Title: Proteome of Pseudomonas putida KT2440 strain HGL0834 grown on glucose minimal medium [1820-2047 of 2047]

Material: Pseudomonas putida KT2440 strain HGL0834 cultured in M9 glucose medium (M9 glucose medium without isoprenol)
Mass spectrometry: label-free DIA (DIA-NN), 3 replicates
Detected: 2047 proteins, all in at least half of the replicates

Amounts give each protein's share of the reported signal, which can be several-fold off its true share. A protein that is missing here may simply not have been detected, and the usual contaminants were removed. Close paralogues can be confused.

PP_3445 – DUF1173 domain-containing protein; 20 ppm
clpS – ATP-dependent Clp protease adapter protein ClpS; 19 ppm
mucA – Sigma factor AlgU negative regulatory protein; 19 ppm
PP_0375 – Prolyl oligopeptidase family protein; 19 ppm
PP_5006 – Transcriptional regulator, TetR family; 19 ppm
PP_5057 – Peptidase, M23/M37 family; 19 ppm
trmD – tRNA (guanine-N(1)-)-methyltransferase; 19 ppm
PP_0978 – DNA polymerase III subunit chi; 19 ppm
PP_4586 – M61 glycyl aminopeptidase; 19 ppm
PP_2989 – NADP-dependent 3-hydroxy acid dehydrogenase YdfG; 19 ppm
ruvA – Holliday junction branch migration complex subunit RuvA; 19 ppm
PP_3738 – Transcriptional regulator VanR; 19 ppm
rsmE – Ribosomal RNA small subunit methyltransferase E; 19 ppm
PP_4497 – Segregation and condensation protein B; 19 ppm
PP_1058 – peptidoglycan glycosyltransferase; 19 ppm
folK – 2-amino-4-hydroxy-6-hydroxymethyldihydropteridine pyrophosphokinase; 18 ppm
mexT – Transcriptional regulator MexT; 18 ppm
PP_2447 – Peptidase C39 family protein; 18 ppm
amiD – N-acetylmuramoyl-L-alanine amidase; 18 ppm, detected in 2 of 3
PP_3535 – Glutathione hydrolase proenzyme; 18 ppm
cobB – Hydrogenobyrinate a,c-diamide synthase; 18 ppm
braE; 18 ppm, detected in 2 of 3
PP_3982 – AAA+ ATPase domain-containing protein; 17 ppm
dnaG – DNA primase; 17 ppm
nicR – HTH-type transcriptional repressor NicR; 17 ppm
PP_5019 – Ribosomal RNA small subunit methyltransferase E; 17 ppm
PP_2436 – Transcriptional regulator, LysR family; 17 ppm
ureG – Urease accessory protein UreG; 17 ppm, detected in 2 of 3
PP_1310 – Serine aminopeptidase S33 domain-containing protein; 17 ppm
selU – tRNA 2-selenouridine synthase; 17 ppm, detected in 2 of 3
creA; 17 ppm, detected in 2 of 3
mdtA – Multidrug efflux transport system-putative membrane fusion protein; 17 ppm, detected in 2 of 3
mccB – Methylcrotonyl-CoA carboxylase biotin-containing subunit beta; 16 ppm, detected in 2 of 3
PP_3772 – Repressor protein-related protein; 16 ppm, detected in 2 of 3
cusF – Probable exported copper efflux protein; 16 ppm
PP_4940 – Glycosyltransferase; 16 ppm
peaD – Quinohemoprotein amine dehydrogenase, beta subunit; 16 ppm
PP_4686 – Lipoprotein; 16 ppm, detected in 2 of 3
dsbE; 16 ppm
PP_2181 – Transcriptional regulator, Cro/CI family; 16 ppm
PP_5023 – Putative glutamine transport system permease protein GlnP; 16 ppm
gacS – histidine kinase; 16 ppm, detected in 2 of 3
PP_0588 – Copper-binding chaperone; 16 ppm, detected in 2 of 3
PP_2153 – PilZ domain-containing protein; 16 ppm
rnhA – Ribonuclease HI; 16 ppm
PP_3694 – Restriction endonuclease type IV Mrr domain-containing protein; 16 ppm
hutU – Urocanate hydratase; 16 ppm, detected in 2 of 3
PP_5205 – EVE domain-containing protein; 16 ppm
PP_2330 – ATP-grasp domain-containing protein; 15 ppm
kefA – Mechanosensitive channel protein, intermediate (Smaller, MscS-like) conductance, K+ efflux; 15 ppm
PP_2701 – Transcriptional regulator, LysR family; 15 ppm, detected in 2 of 3
PP_1359 – Membrane protein FxsA; 15 ppm
calA – Coniferyl alcohol dehydrogenase; 15 ppm
mrcB – Penicillin-binding protein 1B; 15 ppm
glnQ – Glutamine transport ATP-binding protein GlnQ; 15 ppm, detected in 2 of 3
PP_0637 – Transposase; 15 ppm
PP_2146 – Helicase SNF2/RAD54 family; 15 ppm, detected in 2 of 3
PP_4888 – Methyl-accepting chemotaxis transducer; 15 ppm, detected in 2 of 3
yggW – Heme chaperone HemW; 15 ppm, detected in 2 of 3
flgL – Flagellar hook-associated protein FlgL; 15 ppm
csiR – DNA-binding transcriptional repressor; 15 ppm
dadA2 – D-amino acid dehydrogenase 2; 15 ppm, detected in 2 of 3
PP_0738 – Short-chain dehydrogenase; 15 ppm
PP_0672 – cyclic-guanylate-specific phosphodiesterase; 15 ppm
PP_5126 – HDOD domain-containing protein; 15 ppm
PP_2987 – HTH hxlR-type domain-containing protein; 14 ppm
PP_3527 – Transcriptional regulator, TetR family; 14 ppm
pilG – Protein PilG; 14 ppm
PP_4590 – YcgL domain-containing protein PP_4590; 14 ppm, detected in 2 of 3
kup – Probable potassium transport system protein Kup; 14 ppm
PP_4996 – Putative pre-16S rRNA nuclease; 14 ppm
aat – Leucyl/phenylalanyl-tRNA--protein transferase; 14 ppm
PP_1523 – Uncharacterized protein; 14 ppm
PP_0288 – Oxalate/formate antiporter; 14 ppm
PP_4306 – S-adenosylmethionine-dependent methyltransferase domain-containing protein; 14 ppm
PP_4824 – histidine kinase; 14 ppm
PP_3300 – Transcriptional regulator, tetR family; 14 ppm, detected in 2 of 3
gmhB – D-glycero-beta-D-manno-heptose-1,7-bisphosphate 7-phosphatase; 14 ppm, detected in 2 of 3
kdtA; 13 ppm
PP_2739 – Sensory box protein; 13 ppm, detected in 2 of 3
PP_2484 – Transcriptional regulator, ArsR family; 13 ppm
PP_4707 – OsmY-related protein; 13 ppm
PP_5010 – Polyhydroxyalkanoic acid system protein; 13 ppm, detected in 2 of 3
phoQ – histidine kinase; 13 ppm
modA – Molybdate-binding periplasmic protein; 13 ppm, detected in 2 of 3
PP_4399 – Glutamine synthetase; 13 ppm
PP_3637 – Sulfonate ABC transporter, ATP-binding protein; 13 ppm
PP_4173 – Sensory/regulatory protein RpfC; 13 ppm, detected in 2 of 3
czrSA – Sensor protein; 13 ppm
PP_4954 – Uncharacterized protein; 13 ppm
rlpA – Endolytic peptidoglycan transglycosylase RlpA; 13 ppm
PP_5400 – IrrE N-terminal-like domain-containing protein; 13 ppm
PP_0254 – Thioesterase; 13 ppm
PP_1363 – Tetratricopeptide repeat protein; 13 ppm, detected in 2 of 3
lolC – LolC; 13 ppm, detected in 2 of 3
srkA – Stress response kinase A; 13 ppm
mtnA – Methylthioribose-1-phosphate isomerase; 13 ppm
birA – Bifunctional ligase/repressor BirA; 13 ppm, detected in 2 of 3
sctC – Sulfur compound ABC transporter-ATP-binding subunit; 13 ppm
gluQ – Glutamyl-Q tRNA(Asp) synthetase; 12 ppm
mscMB – Mechanosensing system component YbdG; 12 ppm
PP_1144 – Diguanylate phosphodiesterase; 12 ppm
PP_0262 – Thioesterase putative domain-containing protein; 12 ppm
PP_2673 – Pentapeptide repeat family protein; 12 ppm, detected in 2 of 3
fadBA – 3-hydroxyacyl-CoA dehydrogenase type-2; 12 ppm
PP_4435 – RidA family protein; 12 ppm
hmgR – Hmg transcriptional repressor; 12 ppm, detected in 2 of 3
PP_3663 – diguanylate cyclase; 12 ppm
kinB – histidine kinase; 12 ppm
PP_4261 – Cation-transporting P-type ATPase; 12 ppm
pykF; 12 ppm
fdxA – Ferredoxin 1; 11 ppm
PP_3651 – histidine kinase; 11 ppm
cycA – D-alanine, beta-alanine, D-serine, glycine permease; 11 ppm
acd – 3-sulfinopropanoyl-CoA desulfinase; 11 ppm, detected in 2 of 3
PP_4761 – Hydrolase, haloacid dehalogenase-like family; 11 ppm
PP_3414 – Methyl-accepting chemotaxis transducer/sensory box protein; 11 ppm, detected in 2 of 3
pabB – aminodeoxychorismate synthase; 11 ppm, detected in 2 of 3
acs – Butyrate--CoA ligase; 11 ppm
clsA – Cardiolipin synthase A; 11 ppm
ispE – 4-diphosphocytidyl-2-C-methyl-D-erythritol kinase; 11 ppm
PP_3237 – Universal stress protein family; 11 ppm
ybgJ – Allophanate hydrolase subunit; 11 ppm
xdhA – Xanthine dehydrogenase subunit XdhA; 11 ppm
PP_2074 – Transcriptional regulator, LysR family; 11 ppm, detected in 2 of 3
PP_3669 – Transcriptional regulator, LysR family; 11 ppm
ahpF – Alkyl hydroperoxide reductase subunit F; 11 ppm
ttgR – Probable HTH-type transcriptional regulator TtgR; 11 ppm
PP_2015 – DUF1315 family protein; 10 ppm
lctP; 10 ppm, detected in 2 of 3
tctD – Transcriptional regulatory protein tctD; 10 ppm
cysZ – Sulfate transporter CysZ; 10 ppm, detected in 2 of 3
PP_2190 – Uncharacterized protein; 10 ppm
PP_5312 – SCP2 domain-containing protein; 10 ppm, detected in 2 of 3
ybbA – ABC transporter-ATP binding subunit; 10 ppm
mltF – Membrane-bound lytic murein transglycosylase F; 10 ppm
PP_2387 – SGNH/GDSL hydrolase family protein; 9.9 ppm
PP_5164 – Penicillin amidase family protein; 9.9 ppm
PP_0423 – BPL/LPL catalytic domain-containing protein; 9.7 ppm
tsaB – tRNA threonylcarbamoyladenosine biosynthesis protein TsaB; 9.7 ppm
folB – 7,8-dihydroneopterin aldolase; 9.6 ppm
PP_0333 – Retropepsin-like aspartic endopeptidase domain-containing protein; 9.6 ppm, detected in 2 of 3
fruA – protein-N(pi)-phosphohistidine--D-fructose phosphotransferase; 9.5 ppm
PP_2907 – DNA-binding response regulator; 9.5 ppm
PP_4668 – Transcriptional regulator, LysR family; 9.3 ppm, detected in 2 of 3
PP_3138 – VirK domain protein; 9.3 ppm
lgt – Phosphatidylglycerol--prolipoprotein diacylglyceryl transferase; 9.3 ppm
PP_2213 – Acyl-CoA synthetase; 9.2 ppm
PP_3425 – Efflux transporter RND family, MFP subunit; 9.2 ppm, detected in 2 of 3
potF-II – Putrescine-binding periplasmic protein; 9 ppm, detected in 2 of 3
exbB – Biopolymer transport protein ExbB; 8.9 ppm, detected in 2 of 3
dgt – Deoxyguanosinetriphosphate triphosphohydrolase-like protein; 8.9 ppm
PP_0887 – histidine kinase; 8.8 ppm
PP_3501 – Transposase; 8.8 ppm
PP_4154 – Class 3 aminotransferase; 8.7 ppm
yhjG – Uncharacterized protein YhjG; 8.7 ppm, detected in 2 of 3
PP_1938 – Uncharacterized protein; 8.7 ppm
PP_0983 – LPS export ABC transporter permease LptG; 8.7 ppm
PP_4652 – Membrane protein; 8.6 ppm, detected in 2 of 3
PP_2740 – Transcriptional regulator, MerR family; 8.6 ppm
PP_5226 – Lipoprotein, Lppl family; 8.5 ppm
PP_4143 – Methyltransferase type 11 domain-containing protein; 8.4 ppm
PP_3984 – Transposase; 8.3 ppm
nfxB – HTH-type transcriptional regulator nfxB; 8.3 ppm
PP_2220 – C4-type zinc finger protein, DksA/TraR family; 8.2 ppm, detected in 2 of 3
fliI – Flagellum-specific ATP synthase; 8.1 ppm
PP_1824 – Smr domain protein; 7.9 ppm
PP_4156 – Transcriptional regulator, LysR family; 7.9 ppm, detected in 2 of 3
dadX – Alanine racemase, catabolic; 7.8 ppm, detected in 2 of 3
PP_0802 – Chemotaxis protein; 7.7 ppm
nth – Endonuclease III; 7.6 ppm, detected in 2 of 3
PP_0280 – Arginine ABC transporter permease protein ArtM; 7.6 ppm
tnpT-II – Cointegrate resolution protein T Tn4652; 7.6 ppm
PP_4289 – Cytochrome c domain-containing protein; 7.3 ppm
PP_5133 – DUF2868 domain-containing protein; 7.2 ppm
PP_2005 – CN hydrolase domain-containing protein; 7.2 ppm
soxA – Sarcosine oxidase subunit alpha; 7.1 ppm, detected in 2 of 3
PP_3528 – Putative aliphatic sulfonates-binding protein; 7 ppm, detected in 2 of 3
PP_0142 – ABC transporter, permease protein; 7 ppm
PP_2628 – Uncharacterized ABC transporter ATP-binding protein HI_1051; 6.9 ppm
PP_1474 – TIGR02285 family protein; 6.9 ppm
PP_5105 – Sulfur carrier protein ThiS; 6.9 ppm, detected in 2 of 3
ycfJ – Regulator of flagellation; 6.9 ppm, detected in 2 of 3
aroP-II – Aromatic amino acid transport protein; 6.8 ppm
PP_0595 – Transcriptional regulator, LysR family; 6.6 ppm
dinG – ATP-dependent DNA helicase DinG; 6.5 ppm, detected in 2 of 3
PP_2124 – Glycosyl transferase; 6.5 ppm
PP_2010 – Cytochrome b561; 6.4 ppm
PP_1497 – Transcriptional regulator, TetR family; 6.3 ppm
ssuD – Alkanesulfonate monooxygenase; 6.2 ppm, detected in 2 of 3
PP_1026 – Peptidase, M23/M37 family; 6.2 ppm
bkdA2; 6.1 ppm, detected in 2 of 3
pqqD1 – PqqA binding protein 1; 6.1 ppm
cheR3 – Putative methyltransferase Cher3; 6.1 ppm
PP_0180 – Cytochrome c family protein; 6 ppm
rmuC – DNA recombination limiting inversions protein; 5.9 ppm, detected in 2 of 3
rimK – Probable alpha-L-glutamate ligase; 5.9 ppm, detected in 2 of 3
lpxH – UDP-2,3-diacylglucosamine hydrolase; 5.9 ppm, detected in 2 of 3
PP_3534 – Transcriptional regulator, LysR family; 5.8 ppm
ilvA-I – L-threonine dehydratase; 5.8 ppm
PP_3960 – Transcriptional regulator, TetR family; 5.7 ppm
sigX; 5.6 ppm
PP_4589 – D-isomer specific 2-hydroxyacid dehydrogenase family protein; 5.5 ppm, detected in 2 of 3
PP_0064 – Uncharacterized protein; 5.5 ppm
PP_5259 – HTH-type transcriptional regulator TrpI; 5.4 ppm, detected in 2 of 3
PP_3994 – tRNA 5-methylaminomethyl-2-thiouridine synthase (TusC-like); 5.4 ppm, detected in 2 of 3
PP_0496 – Sodium/alanine symporter; 5.2 ppm
kdpD – histidine kinase; 5.2 ppm, detected in 2 of 3
PP_2340 – Fe-S protein; 5.1 ppm, detected in 2 of 3
PP_3671 – Oxidoreductase, aldo/keto reductase family; 5.1 ppm
PP_0144 – Metalloprotease, insulinase family; 5 ppm
PP_4681 – YqcC-like domain-containing protein; 4.9 ppm
PP_1374 – Beta-ketoadipyl CoA thiolase; 4.9 ppm, detected in 2 of 3
PP_2201 – Hydrolase, alpha/beta fold family; 4.8 ppm, detected in 2 of 3
PP_4148 – Inner membrane ABC transporter permease protein YejB; 4.8 ppm, detected in 2 of 3
rnpA – Ribonuclease P protein component; 4.2 ppm, detected in 2 of 3
PP_3555 – Transmembrane sensor; 3.9 ppm, detected in 2 of 3
PP_0319 – Uncharacterized protein; 3.9 ppm
murJ – Probable lipid II flippase MurJ; 3.8 ppm
opdC – Histidine-specific outer membrane porin D; 3.5 ppm
hutH – Histidine ammonia-lyase; 3.5 ppm
PP_2394 – RING-type E3 ubiquitin transferase; 3.4 ppm, detected in 2 of 3
lexA1 – LexA repressor 1; 3.1 ppm
miaE – tRNA 2-(methylsulfanyl)-N(6)-isopentenyladenosine(37) hydroxylase; 3 ppm, detected in 2 of 3
PP_1778 – Transport permease protein; 2.7 ppm
recJ – Single-stranded-DNA-specific exonuclease RecJ; 2.7 ppm, detected in 2 of 3
PP_4467 – Transcriptional regulator, LysR family; 2.5 ppm, detected in 2 of 3
PP_2381 – Uncharacterized protein; 1.9 ppm, detected in 2 of 3